Macaca mulatta SLPI WAP four-disulfide core domain protein 5 [A0A5F7ZQ54]

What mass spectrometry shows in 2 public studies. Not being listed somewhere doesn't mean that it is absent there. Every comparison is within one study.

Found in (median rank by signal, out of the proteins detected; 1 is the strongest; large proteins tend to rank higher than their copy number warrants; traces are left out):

  thyroid gland	rank 330 of 5000 (1 study)
  fallopian tube	rank 1700 of 6400 (1 study)

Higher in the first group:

  albumin-depleted amniotic fluid from pregnant rhesus macaques | gestation day 110 vs day 85 | 1.8× (n=7)
  albumin-depleted amniotic fluid from pregnant rhesus macaques | gestation day 135 vs day 85 | 3× (n=7)
  aortic arch of female rhesus macaques | elderly (23-27 years) vs young adult (7-8 years) | 8.6× (n=4)